# Mus musculus Lrrc2 – Leucine-rich repeat-containing protein 2

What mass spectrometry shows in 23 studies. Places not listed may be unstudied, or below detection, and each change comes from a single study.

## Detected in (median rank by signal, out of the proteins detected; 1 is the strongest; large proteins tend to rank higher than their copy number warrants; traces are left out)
  skeletal muscle fibers  no. 810 of 1700 (2 studies, 780 to 850)
  soleus muscle  no. 2000 of 4900 (4 studies, 1800 to 2300)
  muscle-tendon junction  no. 1800 of 3400 (1 study)
  heart  no. 2900 of 5900 (2 studies, 2700 to 3200)
  skeletal muscle  no. 2400 of 3700 (8 studies, middle half 2100 to 2600)
  diaphragm  no. 3100 of 6100 (1 study)
  left ventricle  no. 2800 of 5000 (2 studies, 2300 to 3200)
  gastrocnemius muscle  no. 2800 of 4700 (2 studies)
  heart left ventricle  no. 3300 of 5100 (1 study)

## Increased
  heterozygous Chchd10 mutant knock-in vs wild type, in heart tissue of mice: 1.4-fold (n=4)

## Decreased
  Myc knockout vs control, in splenic follicular B cells from mice, sorted and activated in culture with anti-IgM and IL-4 for 24 h: quantified only in Control (n=3)

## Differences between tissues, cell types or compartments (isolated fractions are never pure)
  tendon vs muscle-tendon junction, in soleus muscle of mice, dissected into parts: 2.3-fold lower (n=4)